JEQ12_002321, Uncharacterized protein in Ovis aries

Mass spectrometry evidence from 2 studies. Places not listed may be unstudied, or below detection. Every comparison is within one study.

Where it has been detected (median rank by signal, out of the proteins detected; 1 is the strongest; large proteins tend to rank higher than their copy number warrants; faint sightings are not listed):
liver — no. 3000 of 4800 (1 study)

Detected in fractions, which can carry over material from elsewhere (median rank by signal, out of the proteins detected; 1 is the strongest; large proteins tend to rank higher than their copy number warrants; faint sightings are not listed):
amniotic epithelial cells, culture medium — no. 150 of 2400 (1 study)
amniotic epithelial cells, microvesicle-depleted culture medium — no. 250 of 2100 (1 study)